# Anionic metabolites in interstitial fluid of mouse pancreatic ductal adenocarcinoma growing in the pancreas

Interstitial fluid was isolated by centrifugation from mouse pancreatic ductal adenocarcinomas growing in the pancreas. Sugars, organic acids and phosphorylated metabolites were measured by HILIC LC-MS in negative ion mode with external and isotope-labelled standards.

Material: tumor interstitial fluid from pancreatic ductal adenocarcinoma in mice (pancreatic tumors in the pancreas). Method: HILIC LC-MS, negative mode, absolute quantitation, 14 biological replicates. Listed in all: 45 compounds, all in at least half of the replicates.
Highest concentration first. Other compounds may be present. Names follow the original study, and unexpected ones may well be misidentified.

rank,compound
1,Lactic acid
2,Glucose
3,Glutamic acid
4,Phosphoethanolamine
5,Dihydroxyacetone phosphate
6,Aspartic acid
7,Citric acid
8,Malic acid
9,Glucose 6-phosphate
10,Ascorbic acid
11,Ribose 5-phosphate
12,Allantoin
13,Hexose phosphate
14,Succinic acid
15,Uracil
16,3-Hydroxybutyric acid
17,2-Hydroxybutyric acid
18,Pyruvic acid
19,Xanthine
20,3-Phosphoglyceric acid
21,Itaconic acid
22,AMP
23,UDP-N-acetylglucosamine
24,3-Hydroxyisobutyric acid
25,Thiamine
26,2-Hydroxyglutaric acid
27,2-Ketoisovaleric acid
28,Fumaric acid
29,CTP
30,2-Oxoglutaric acid
31,UDP-glucose
32,3-Methyl-2-oxovaleric acid
33,GMP
34,Glyceric acid
35,Sorbitol
36,cis-Aconitic acid
37,dTMP
38,4-Aminobenzoic acid
39,Cysteic acid
40,3-Methylpyruvic acid
41,"N6,N6,N6-Trimethyllysine"
42,Thymidine
43,Orotic acid
44,Argininosuccinic acid
45,5'-Methylthioadenosine